Title: Canis lupus EIF4B Eukaryotic translation initiation factor 4B

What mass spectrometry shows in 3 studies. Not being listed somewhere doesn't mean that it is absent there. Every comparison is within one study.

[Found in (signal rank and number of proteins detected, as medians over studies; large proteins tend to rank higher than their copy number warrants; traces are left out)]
• mammary tumor | rank 500 of 2000 (1 study)
• endothelial colony-forming cells | rank 1500 of 7200 (1 study)

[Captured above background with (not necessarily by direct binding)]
• Pals1-APEX2-EGFP with H2O2 (0 min) vs no-peroxide control, in streptavidin pull-downs of APEX2 proximity-labelled proteins from MDCK-II cells: 98× (n=3)
• Pals1-APEX2-EGFP (0 min) vs NES-APEX2 control, in streptavidin pull-downs of APEX2 proximity-labelled proteins from MDCK-II cells: 2.2× (n=4)